## Macaca fascicularis PAIP1, Poly(A) binding protein interacting protein 1

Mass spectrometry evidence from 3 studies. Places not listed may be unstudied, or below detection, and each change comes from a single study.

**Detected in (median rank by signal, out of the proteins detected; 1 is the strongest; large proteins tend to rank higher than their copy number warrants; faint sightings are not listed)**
• spinal cord [rank 2000 of 5200 (1 study)]
• cerebral cortex [rank 3100 of 5300 (1 study)]
• liver [rank 2800 of 4300 (1 study)]

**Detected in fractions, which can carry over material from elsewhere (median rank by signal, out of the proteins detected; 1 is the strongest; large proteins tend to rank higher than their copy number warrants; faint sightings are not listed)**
• cerebral cortex, synaptosomes [rank 2000 of 7900 (1 study)]